**TCDM_08178 (Lysine--tRNA ligase), Trypanosoma cruzi**

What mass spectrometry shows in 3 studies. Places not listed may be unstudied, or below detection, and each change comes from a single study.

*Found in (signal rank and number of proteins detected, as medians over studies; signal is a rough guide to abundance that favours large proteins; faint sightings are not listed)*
cultured cells; no. 500 of 3200 (3 studies, 380 to 1300)
cultured cells (Trypanosoma cruzi with Rattus norvegicus); no. 860 of 3100 (1 study)
cultured cells; no. 790 of 1900 (1 study)

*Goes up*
amastigotes vs epimastigotes [Trypanosoma cruzi Sylvio X10 amastigotes purified from infected H9-C2 cardiomyocyte cultures vs Trypanosoma cruzi Sylvio X10 epimastigotes from axenic culture]: 1.7× (n=4)
cell-derived trypomastigotes vs epimastigotes [Trypanosoma cruzi Sylvio X10 cell culture-derived trypomastigotes from infected H9-C2 cardiomyocyte cultures vs Trypanosoma cruzi Sylvio X10 epimastigotes from axenic culture]: 2.2× (n=4)